ADAM2, Disintegrin and metalloproteinase domain-containing protein 2, Oryctolagus cuniculus [A0A5F9CRP6]

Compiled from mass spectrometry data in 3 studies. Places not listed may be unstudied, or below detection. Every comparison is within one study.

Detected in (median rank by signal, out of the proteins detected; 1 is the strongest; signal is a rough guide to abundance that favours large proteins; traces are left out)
- liver (Oryctolagus cuniculus with Rabbit haemorrhagic disease virus)	rank 110 of 1200 (1 study)
- heart left ventricle	rank 240 of 4300 (1 study)
- liver	rank 220 of 1100 (1 study)

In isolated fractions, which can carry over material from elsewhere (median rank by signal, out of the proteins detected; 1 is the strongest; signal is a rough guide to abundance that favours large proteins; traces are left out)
- brain, extracellular vesicles	rank 350 of 1600 (1 study)